# Mesocricetus auratus Prefoldin subunit 3 (Vbp1)

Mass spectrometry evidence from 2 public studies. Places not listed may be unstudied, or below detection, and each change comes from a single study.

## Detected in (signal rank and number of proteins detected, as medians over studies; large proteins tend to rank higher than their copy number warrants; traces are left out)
BHK-21 cells	#660 of 7000 (1 study)
inferior colliculus	#1700 of 5000 (1 study)

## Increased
4 °C cold exposure vs 37 °C — hamster BHK-21 fibroblast cells — 1.3× (n=4)